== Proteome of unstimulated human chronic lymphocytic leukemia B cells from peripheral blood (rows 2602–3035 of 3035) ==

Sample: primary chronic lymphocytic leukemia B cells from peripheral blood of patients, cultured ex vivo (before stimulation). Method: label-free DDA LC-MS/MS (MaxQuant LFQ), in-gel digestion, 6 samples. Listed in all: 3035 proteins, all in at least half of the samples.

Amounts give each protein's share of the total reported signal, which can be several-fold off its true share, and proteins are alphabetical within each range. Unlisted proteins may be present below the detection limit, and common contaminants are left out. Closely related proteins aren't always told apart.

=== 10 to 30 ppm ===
Aminoacylase-1 (ACY1); Adenosine deaminase (ADA); Acireductone dioxygenase (ADI1); Alkyldihydroxyacetonephosphate synthase, peroxisomal (AGPS); AMP deaminase 3 (AMPD3); Outer mitochondrial transmembrane helix translocase (ATAD1); Biogenesis of lysosome-related organelles complex 1 subunit 6 (BLOC1S6); Transcription factor BTF3 homolog 4 (BTF3L4); eIF5-mimic protein 1 (BZW2); Uncharacterized protein C3orf38 (C3orf38); Coiled-coil domain-containing protein 90B, mitochondrial (CCDC90B); SLAM family member 5 (CD84); CCR4-NOT transcription complex subunit 7 (CNOT7); Cytochrome b5 (CYB5A); NADH-cytochrome b5 reductase 1 (CYB5R1); Dual adapter for phosphotyrosine and 3-phosphotyrosine and 3-phosphoinositide (DAPP1); ATP-dependent DNA/RNA helicase DHX36 (DHX36); DnaJ homolog subfamily C member 17 (DNAJC17); 2-(3-amino-3-carboxypropyl)histidine synthase subunit 2 (DPH2).
Dolichol-phosphate mannosyltransferase subunit 3 (DPM3); Kinetochore-associated protein DSN1 homolog (DSN1); Cytoplasmic dynein 1 heavy chain 1 (DYNC1H1); Cytoplasmic dynein 1 light intermediate chain 2 (DYNC1LI2); Protein EFR3 homolog A (EFR3A); Elongator complex protein 2 (ELP2); Protein EVI2B (EVI2B); Exocyst complex component 1 (EXOC1); Protein FAM98A (FAM98A); F-box only protein 22 (FBXO22); F-BAR and double SH3 domains protein 2 (FCHSD2); Acidic fibroblast growth factor intracellular-binding protein (FIBP); Lysosomal alpha-glucosidase (GAA); Gamma-aminobutyric acid receptor-associated protein (GABARAP/GABARAPL1); Polypeptide N-acetylgalactosaminyltransferase 2 (GALNT2); Gem-associated protein 4 (GEMIN4); Gamma-glutamylaminecyclotransferase (GGACT); Vesicle transport protein GOT1B (GOLT1B); Transcription initiation factor IIB (GTF2B).
Protein deacetylase HDAC6 (HDAC6); Beta-hexosaminidase subunit alpha (HEXA); Signal peptide peptidase (HM13); High mobility group protein 20A (HMG20A); Histone PARylation factor 1 (HPF1); Heat shock factor protein 1 (HSF1); Intercellular adhesion molecule 2 (ICAM2); Integrator complex subunit 4 (INTS4); Importin-9 (IPO9); Inositol 1,4,5-trisphosphate receptor-interacting protein (ITPRIP); Lysine-specific demethylase 5A (KDM5A); Lymphocyte cytosolic protein 2 (LCP2); U6 snRNA-associated Sm-like protein LSm1 (LSM1); Mucosa-associated lymphoid tissue lymphoma translocation protein 1 (MALT1); Microtubule-associated serine/threonine-protein kinase 3 (MAST3); Mitofusin-2 (MFN2); Methylmalonic aciduria type A protein, mitochondrial (MMAA); U3 small nucleolar ribonucleoprotein protein MPP10 (MPHOSPH10); Large ribosomal subunit protein bL19m (MRPL19).
Large ribosomal subunit protein mL49 (MRPL49); Large ribosomal subunit protein mL50 (MRPL50); Small ribosomal subunit protein mS31 (MRPS31); Cytochrome b (MT-CYB); NADH dehydrogenase [ubiquinone] 1 beta subcomplex subunit 7 (NDUFB7); NmrA-like family domain-containing protein 1 (NMRAL1); NPC intracellular cholesterol transporter 2 (NPC2); Glucocorticoid receptor (NR3C1); Non-structural maintenance of chromosomes element 3 homolog (NSMCE3); NEDD8 ultimate buster 1 (NUB1); U8 snoRNA-decapping enzyme (NUDT16); Nucleoporin NUP188 (NUP188); Pre-B-cell leukemia transcription factor-interacting protein 1 (PBXIP1); Phosducin-like protein 3 (PDCL3); Protein pelota homolog (PELO); Peroxisomal membrane protein PEX16 (PEX16); Glycerol-3-phosphate phosphatase (PGP); PHD finger protein 6 (PHF6); PIH1 domain-containing protein 1 (PIH1D1).
RNA-binding protein PNO1 (PNO1); Peptidyl-prolyl cis-trans isomerase-like 4 (PPIL4); Protein phosphatase inhibitor 2 (PPP1R2/PPP1R2B); Serine/threonine-protein phosphatase 2B catalytic subunit gamma isoform (PPP3CC); Serine/threonine-protein phosphatase 4 regulatory subunit 2 (PPP4R2); Protein phosphatase PTC7 homolog (PPTC7); Proline-rich protein PRCC (PRCC); Protein kinase C epsilon type (PRKCE/PRKCH); Proteasome assembly chaperone 2 (PSMG2); Phosphoserine phosphatase (PSPH); Tyrosine-protein phosphatase non-receptor type 22 (PTPN22); Ras-related protein Rab-27A (RAB27A); Ras-related protein Rab-7L1 (RAB29); Geranylgeranyl transferase type-2 subunit alpha (RABGGTA); RanBP2-like and GRIP domain-containing protein 3 (RGPD3/RGPD4/RGPD5/…); Large ribosomal subunit protein eL20 (RPL18A); Small ribosomal subunit protein eS26 (RPS26/RPS26P11); Runt-related transcription factor 3 (RUNX3); Protein strawberry notch homolog 1 (SBNO1).
Protein scribble homolog (SCRIB); Succinate dehydrogenase cytochrome b560 subunit, mitochondrial (SDHC); ADP/ATP translocase 1 (SLC25A4); Sodium-coupled neutral amino acid symporter 1 (SLC38A1); Mothers against decapentaplegic homolog 4 (SMAD4); SWI/SNF-related matrix-associated actin-dependent regulator of chromatin subfamily A member 4 (SMARCA4); Structural maintenance of chromosomes protein 6 (SMC6); Nonsense-mediated mRNA decay factor SMG9 (SMG9); Spastin (SPAST); Serine/arginine-rich splicing factor 4 (SRSF4); RNA polymerase II subunit A C-terminal domain phosphatase SSU72 (SSU72); TBC1 domain family member 13 (TBC1D13); Transferrin receptor protein 1 (TFRC); THO complex subunit 3 (THOC3); Transmembrane emp24 domain-containing protein 4 (TMED4); Transmembrane protein 70, mitochondrial (TMEM70); Mitochondrial import receptor subunit TOM5 homolog (TOMM5); Torsin-1A (TOR1A); Trafficking protein particle complex subunit 4 (TRAPPC4).
Trafficking protein particle complex subunit 5 (TRAPPC5); E3 ubiquitin-protein ligase TRIM38 (TRIM38); U5 small nuclear ribonucleoprotein TSSC4 (TSSC4); Gamma-tubulin complex component 2 (TUBGCP2); Ubiquitin carboxyl-terminal hydrolase isozyme L1 (UCHL1); BRCA1-A complex subunit RAP80 (UIMC1); Protein virilizer homolog (VIRMA); Vitamin K epoxide reductase complex subunit 1-like protein 1 (VKORC1L1); Vacuolar protein-sorting-associated protein 25 (VPS25); Vacuolar protein-sorting-associated protein 36 (VPS36); WD repeat-containing protein 36 (WDR36); Wee1-like protein kinase (WEE1); DNA repair protein XRCC4 (XRCC4).

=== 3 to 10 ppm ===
Angio-associated migratory cell protein (AAMP); ATP-binding cassette sub-family D member 3 (ABCD3); ATPase family gene 2 protein homolog A (AFG2A); Arf-GAP domain and FG repeat-containing protein 2 (AGFG2); A-kinase anchor protein 8-like (AKAP8L); Aldehyde dehydrogenase, mitochondrial (ALDH2); AMP deaminase 2 (AMPD2); AP-3 complex subunit delta-1 (AP3D1); AP-5 complex subunit zeta-1 (AP5Z1); Serine/threonine-protein kinase A-Raf (ARAF); Rho GTPase-activating protein 44 (ARHGAP44); Armadillo repeat-containing protein 1 (ARMC1); Armadillo repeat-containing X-linked protein 3 (ARMCX3); Activating signal cointegrator 1 complex subunit 2 (ASCC2); Cysteine protease ATG4B (ATG4B); Ubiquitin-like modifier-activating enzyme ATG7 (ATG7); Plasma membrane calcium-transporting ATPase 4 (ATP2B4); V-type proton ATPase 116 kDa subunit a 2 (ATP6V0A2); Beta-1,4-galactosyltransferase 1 (B4GALT1); Protein BANP (BANP); Beclin-1 (BECN1); Protein bicaudal D homolog 2 (BICD2); Ashwin (C2orf49); Complement C4-A (C4A/C4B); Calcium/calmodulin-dependent protein kinase type 1D (CAMK1D); Caspase-4 (CASP4); Caspase-8 (CASP8); Coiled-coil domain-containing protein 9 (CCDC9).
Cerebral cavernous malformations 2 protein (CCM2); Cyclin-Y (CCNY/CCNYL1/CCNYL2); Tumor necrosis factor receptor superfamily member 5 (CD40); T-cell differentiation antigen CD6 (CD6); B-cell antigen receptor complex-associated protein beta chain (CD79B); CD81 antigen (CD81); Cyclin-dependent kinase 5 (CDK5); Centrosomal protein of 120 kDa (CEP120); Centrosomal protein of 164 kDa (CEP164); Cytosolic iron-sulfur assembly component 2A (CIAO2A); Tetranectin (CLEC3B); Clustered mitochondria protein homolog (CLUH); CCR4-NOT transcription complex subunit 10 (CNOT10); CCR4-NOT transcription complex subunit 11 (CNOT11); CCR4-NOT transcription complex subunit 2 (CNOT2); Cytochrome c oxidase assembly factor 3 homolog, mitochondrial (COA3); Conserved oligomeric Golgi complex subunit 1 (COG1); COMM domain-containing protein 4 (COMMD4); Cartilage oligomeric matrix protein (COMP); Complement receptor type 2 (CR2); Beta/gamma crystallin domain-containing protein 1 (CRYBG1); Di-N-acetylchitobiase (CTBS); Cathepsin B (CTSB); C-X-C chemokine receptor type 4 (CXCR4); Uncharacterized protein CXorf38 (CXorf38); Probable ATP-dependent RNA helicase DDX20 (DDX20); Nucleolar RNA helicase 2 (DDX21); Probable ATP-dependent RNA helicase DDX56 (DDX56).
DENN domain-containing protein 10 (DENND10/DENND10P1); DENN domain-containing protein 2D (DENND2D); Derlin-1 (DERL1); Dihydroorotate dehydrogenase (quinone), mitochondrial (DHODH); Dual specificity protein phosphatase 23 (DUSP23); Dynein light chain Tctex-type 1 (DYNLT1); Histone-lysine N-methyltransferase EHMT1 (EHMT1); Elongator complex protein 4 (ELP4); Epsin-1 (EPN1); Exocyst complex component 8 (EXOC8); FAS-associated death domain protein (FADD); Protein FAM107B (FAM107B); FAST kinase domain-containing protein 5, mitochondrial (FASTKD5); F-box/LRR-repeat protein 18 (FBXL18); F-box only protein 21 (FBXO21); IgG receptor FcRn large subunit p51 (FCGRT); F-BAR domain only protein 1 (FCHO1); Glutamyl-tRNA(Gln) amidotransferase subunit B, mitochondrial (GATB); Glutamine amidotransferase-like class 1 domain-containing protein 1 (GATD1); Intron Large complex component GCFC2 (GCFC2); GDP-D-glucose phosphorylase 1 (GDPGP1); Beta-galactosidase (GLB1); Golgi-associated plant pathogenesis-related protein 1 (GLIPR2); Glomulin (GLMN); Bifunctional UDP-N-acetylglucosamine 2-epimerase/N-acetylmannosamine kinase (GNE); Guanine nucleotide-binding protein-like 3 (GNL3); Golgin subfamily A member 2 (GOLGA2); GPN-loop GTPase 1 (GPN1).
Glycogen synthase kinase-3 beta (GSK3B); General transcription factor IIH subunit 4 (GTF2H4); General transcription factor 3C polypeptide 3 (GTF3C3); General transcription factor 3C polypeptide 5 (GTF3C5); 5-taurinomethyluridine-[tRNA] synthase subunit GTPB3, mitochondrial (GTPBP3); HBS1-like protein (HBS1L); Protein Hikeshi (HIKESHI); Heterogeneous nuclear ribonucleoprotein L-like (HNRNPLL); Protein Hook homolog 3 (HOOK3); Heterochromatin protein 1-binding protein 3 (HP1BP3); Immunoglobulin heavy constant alpha 1 (IGHA1/IGHA2); L-amino-acid oxidase (IL4I1); Inverted formin-2 (INF2); Phosphatidylinositol 3,4,5-trisphosphate 5-phosphatase 2 (INPPL1); Integrator complex subunit 10 (INTS10); Integrator complex subunit 11 (INTS11); Importin-8 (IPO8); Integrin alpha-L (ITGAL); Histone acetyltransferase KAT5 (KAT5); E3 ubiquitin-protein ligase KCMF1 (KCMF1); Uncharacterized protein KIAA2013 (KIAA2013); Importin subunit alpha-5 (KPNA1); La-related protein 4B (LARP4B); Lymphoid enhancer-binding factor 1 (LEF1); LEM domain-containing protein 2 (LEMD2); DNA ligase 1 (LIG1); m-AAA protease-interacting protein 1, mitochondrial (MAIP1); MAU2 chromatid cohesion factor homolog (MAU2).
Mediator of DNA damage checkpoint protein 1 (MDC1); Mediator of RNA polymerase II transcription subunit 14 (MED14); Alpha-1,3-mannosyl-glycoprotein 2-beta-N-acetylglucosaminyltransferase (MGAT1); DNA mismatch repair protein Mlh1 (MLH1); Corrinoid adenosyltransferase MMAB (MMAB); Protein MON2 homolog (MON2); M-phase phosphoprotein 8 (MPHOSPH8); Large ribosomal subunit protein bL12m (MRPL12); Large ribosomal subunit protein bL28m (MRPL28); Small ribosomal subunit protein mS40 (MRPS18B); Small ribosomal subunit protein mS34 (MRPS34); Mitochondrial peptide methionine sulfoxide reductase (MSRA); ATP synthase F(0) complex subunit 8 (MT-ATP8); Unconventional myosin-Va (MYO5A); Marginal zone B- and B1-cell-specific protein (MZB1); Nicastrin (NCSTN); NADH dehydrogenase [ubiquinone] iron-sulfur protein 6, mitochondrial (NDUFS6); NF-kappa-B inhibitor epsilon (NFKBIE); Nuclear transcription factor Y subunit beta (NFYB); Notchless protein homolog 1 (NLE1); NLR family member X1 (NLRX1); H/ACA ribonucleoprotein complex subunit 3 (NOP10); Non-structural maintenance of chromosomes element 4 homolog A (NSMCE4A); NudC domain-containing protein 3 (NUDCD3); Nucleoporin Nup43 (NUP43); Ornithine aminotransferase, mitochondrial (OAT); Origin recognition complex subunit 3 (ORC3); Origin recognition complex subunit 4 (ORC4).
Oxysterol-binding protein-related protein 9 (OSBPL9); Ubiquitin thioesterase otulin (OTULIN); Proteasomal ATPase-associated factor 1 (PAAF1); PAS domain-containing serine/threonine-protein kinase (PASK); Protein PAT1 homolog 1 (PATL1); PAX3- and PAX7-binding protein 1 (PAXBP1); Protein PAXX (PAXX); [Pyruvate dehydrogenase (acetyl-transferring)] kinase isozyme 1, mitochondrial (PDK1); [Pyruvate dehydrogenase (acetyl-transferring)] kinase isozyme 3, mitochondrial (PDK3); Pyridoxal-dependent decarboxylase domain-containing protein 1 (PDXDC1); Prefoldin subunit 5 (PFDN5); Profilin-2 (PFN2); Phosphatidylinositol 4-kinase alpha (PI4KA); E3 SUMO-protein ligase PIAS1 (PIAS1); GPI-anchor transamidase component PIGT (PIGT); Phosphatidylinositol 5-phosphate 4-kinase type-2 gamma (PIP4K2C); Inactive phospholipase C-like protein 2 (PLCL2); Periostin (POSTN); Periphilin-1 (PPHLN1); Peptidyl-prolyl cis-trans isomerase-like 1 (PPIL1); Serine/threonine-protein phosphatase 2A 56 kDa regulatory subunit epsilon isoform (PPP2R5E); Serine/threonine-protein phosphatase 4 regulatory subunit 1 (PPP4R1); Polyglutamine-binding protein 1 (PQBP1); Guanine nucleotide-exchange factor SEC12 (PREB); U4/U6 small nuclear ribonucleoprotein Prp3 (PRPF3); Prosaposin (PSAP); Phosphatidylserine synthase 1 (PTDSS1); Phosphatidylglycerophosphatase and protein-tyrosine phosphatase 1 (PTPMT1).
Periodic tryptophan protein 2 homolog (PWP2); Pyrroline-5-carboxylate reductase 2 (PYCR2); Glutamyl-tRNA(Gln) amidotransferase subunit A, mitochondrial (QRSL1); Sulfhydryl oxidase 2 (QSOX2); Queuine tRNA-ribosyltransferase accessory subunit 2 (QTRT2); Ras-related protein Rab-18 (RAB18); Ras-related protein Rab-39B (RAB39B); Rab GTPase-activating protein 1 (RABGAP1); Ral GTPase-activating protein subunit beta (RALGAPB); Retinoblastoma-associated protein (RB1); RNA-binding protein 33 (RBM33); Retinol-binding protein 4 (RBP4); Rho-related GTP-binding protein RhoF (RHOF); Ribosomal oxygenase 1 (RIOX1); Ribosomal oxygenase 2 (RIOX2); mRNA-capping enzyme (RNGTT); Large ribosomal subunit protein uL16 (RPL10); Large ribosomal subunit protein uL24 (RPL26); Large ribosomal subunit protein uL3 (RPL3); Large ribosomal subunit protein eL33 (RPL35A); Large ribosomal subunit protein eL38 (RPL38); Large ribosomal subunit protein uL2 (RPL8); RRP15-like protein (RRP15); Lysine-specific demethylase 9 (RSBN1); Remodeling and spacing factor 1 (RSF1); Retinoic acid receptor RXR-alpha (RXRA/RXRG); Small COPII coat GTPase SAR1B (SAR1B); Myotubularin-related protein 5 (SBF1).
SCY1-like protein 2 (SCYL2); Protein transport protein Sec24A (SEC24A); Protein transport protein Sec24D (SEC24D); Protein sel-1 homolog 1 (SEL1L); Alpha-1-antichymotrypsin (SERPINA3); Endophilin-A2 (SH3GL1); Sedoheptulokinase (SHPK); Solute carrier family 12 member 6 (SLC12A6/SLC12A4); Survival of motor neuron-related-splicing factor 30 (SMNDC1); Protein-lysine N-trimethyltransferase SMYD5 (SMYD5); Transcription factor PU.1 (SPI1); Sequestosome-1 (SQSTM1); Double-stranded RNA-binding protein Staufen homolog 1 (STAU1); Serine/threonine-protein kinase 38-like (STK38L); Syntaxin-18 (STX18); Syntaxin-8 (STX8); Synaptotagmin-like protein 1 (SYTL1); Transforming acidic coiled-coil-containing protein 1 (TACC1); Transcription initiation factor TFIID subunit 5 (TAF5); TBC1 domain family member 9B (TBC1D9B); Tubulin-specific chaperone D (TBCD); Tyrosyl-DNA phosphodiesterase 1 (TDP1); Calcineurin B homologous protein 3 (TESC); Testis-expressed protein 10 (TEX10); Trans-Golgi network integral membrane protein 2 (TGOLN2); Thiamine-triphosphatase (THTPA); Complex I assembly factor TIMMDC1, mitochondrial (TIMMDC1); Serine/threonine-protein kinase tousled-like 1 (TLK1).
Toll-like receptor 9 (TLR9); Bax inhibitor 1 (TMBIM6); Transmembrane protein 19 (TMEM19); Thioredoxin-related transmembrane protein 2 (TMX2); TNFAIP3-interacting protein 1 (TNIP1); Target of EGR1 protein 1 (TOE1); DNA topoisomerase 1 (TOP1); TNF receptor-associated factor 1 (TRAF1); TRAF-type zinc finger domain-containing protein 1 (TRAFD1); Trafficking protein particle complex subunit 10 (TRAPPC10); Trafficking protein particle complex subunit 11 (TRAPPC11); tRNA (guanine(26)-N(2))-dimethyltransferase (TRMT1); Pseudouridylate synthase TRUB1 (TRUB1); Gamma-tubulin complex component 3 (TUBGCP3); Thioredoxin domain-containing protein 9 (TXNDC9); Thioredoxin-interacting protein (TXNIP); Ubiquitin-conjugating enzyme E2 E3 (UBE2E3/UBE2E1/UBE2E2); Ubiquitin-conjugating enzyme E2 G1 (UBE2G1); Ubiquitin-conjugating enzyme E2 J1 (UBE2J1); Ubiquitin/ISG15-conjugating enzyme E2 L6 (UBE2L6); Ubiquitin carboxyl-terminal hydrolase 24 (USP24); Ubiquitin carboxyl-terminal hydrolase 28 (USP28); Ubiquitin carboxyl-terminal hydrolase 3 (USP3); Ubiquitin carboxyl-terminal hydrolase 48 (USP48); U3 small nucleolar RNA-associated protein 14 homolog A (UTP14A); U3 small nucleolar RNA-associated protein 15 homolog (UTP15); U3 small nucleolar RNA-associated protein 18 homolog (UTP18); U3 small nucleolar RNA-associated protein 4 homolog (UTP4).
Vascular endothelial zinc finger 1 (VEZF1); Vitamin K epoxide reductase complex subunit 1 (VKORC1); Vacuolar protein sorting-associated protein 53 homolog (VPS53); WASH complex subunit 3 (WASHC3); WD repeat-containing protein 11 (WDR11); YTH domain-containing family protein 3 (YTHDF3); Zinc finger protein 24 (ZNF24); Centromere/kinetochore protein zw10 homolog (ZW10); Zyxin (ZYX).

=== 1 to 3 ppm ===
Protein argonaute-2 (AGO2); Activating signal cointegrator 1 complex subunit 3 (ASCC3); Asparagine synthetase [glutamine-hydrolyzing] (ASNS); V-type proton ATPase 116 kDa subunit a 1 (ATP6V0A1); BH3-interacting domain death agonist (BID); Complement C3 (C3); Caspase-6 (CASP6); Cytokine-dependent hematopoietic cell linker (CLNK); Metal transporter CNNM3 (CNNM3); DDB1- and CUL4-associated factor 1 (DCAF1); Dynactin subunit 5 (DCTN5); ATP-dependent RNA helicase DDX51 (DDX51); Deoxyhypusine synthase (DHPS); Endonuclease G, mitochondrial (ENDOG); Ergosterol biosynthetic protein 28 homolog (ERG28); Fibrinogen gamma chain (FGG).
Neutral alpha-glucosidase C (GANC); Dihydroxyacetone phosphate acyltransferase (GNPAT); 3-hydroxyanthranilate 3,4-dioxygenase (HAAO); Histone deacetylase 5 (HDAC5); Headcase protein homolog (HECA); Interferon-induced helicase C domain-containing protein 1 (IFIH1); Integrin alpha-M (ITGAM); Junction plakoglobin (JUP); Endoplasmic reticulum mannosyl-oligosaccharide 1,2-alpha-mannosidase (MAN1B1); Induced myeloid leukemia cell differentiation protein Mcl-1 (MCL1); Mediator of RNA polymerase II transcription subunit 24 (MED24); Large ribosomal subunit protein uL10m (MRPL10); Myotubularin (MTM1); Nipped-B-like protein (NIPBL); N-terminal Xaa-Pro-Lys N-methyltransferase 1 (NTMT1); DNA-directed RNA polymerase III subunit RPC1 (POLR3A).
Protein phosphatase Mn(2+)-dependent 1K (PPM1K); Phosphoserine aminotransferase (PSAT1); 2-5A-dependent ribonuclease (RNASEL); Ribonucleoside-diphosphate reductase large subunit (RRM1); Histone-lysine N-methyltransferase SETDB1 (SETDB1); SH2 domain-containing protein 3C (SH2D3C); Neutral amino acid transporter B(0) (SLC1A5); Solute carrier family 41 member 3 (SLC41A3); Serotransferrin (TF); U3 small nucleolar RNA-associated protein 25 homolog (UTP25); YTH domain-containing protein 1 (YTHDC1).

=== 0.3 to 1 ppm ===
Apolipoprotein A-I (APOA1); Torsin-3A (TOR3A); Nucleolar pre-ribosomal-associated protein 1 (URB1).